Title: Oryza sativa LOC_Os03g10190 serine--tRNA ligase

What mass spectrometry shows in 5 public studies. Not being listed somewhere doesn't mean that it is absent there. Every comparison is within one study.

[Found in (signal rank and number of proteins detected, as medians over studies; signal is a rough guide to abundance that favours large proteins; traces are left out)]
- cultured cells | no. 270 of 1900 (1 study)
- shoot | no. 600 of 4300 (1 study)
- leaf | no. 650 of 4500 (2 studies, 620 to 680)
- shoot (Oryza sativa with Rhizoctonia solani) | no. 660 of 4300 (1 study)
- seedling | no. 680 of 4200 (1 study)
- leaf (Oryza sativa with Magnaporthe oryzae) | no. 670 of 2300 (1 study)

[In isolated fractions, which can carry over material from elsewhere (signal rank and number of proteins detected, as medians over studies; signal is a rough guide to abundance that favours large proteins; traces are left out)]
- shoot, extracellular vesicles | no. 1000 of 3900 (1 study)